== Kryptolebias marmoratus XP_017263075.1 – cofilin-2 ==

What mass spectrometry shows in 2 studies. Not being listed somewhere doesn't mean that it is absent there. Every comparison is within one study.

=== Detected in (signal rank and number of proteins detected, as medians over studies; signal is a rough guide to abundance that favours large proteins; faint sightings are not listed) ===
• brain  rank 92 of 810 (1 study)
• forebrain  rank 140 of 1200 (1 study)
• gonad  rank 160 of 370 (1 study)
• liver  rank 260 of 800 (1 study)